Title: HECT-type E3 ubiquitin transferase (Dmel\CG3356), Drosophila melanogaster [Q9W196]

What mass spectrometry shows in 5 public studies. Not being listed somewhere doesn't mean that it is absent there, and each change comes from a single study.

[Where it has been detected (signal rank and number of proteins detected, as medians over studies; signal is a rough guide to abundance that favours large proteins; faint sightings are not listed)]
- prepupa; no. 610 of 6900 (1 study)
- S2R+ cells; no. 1200 of 4200 (1 study)
- testis; no. 1900 of 5700 (1 study)
- head; no. 3100 of 5800 (2 studies, 2400 to 3900)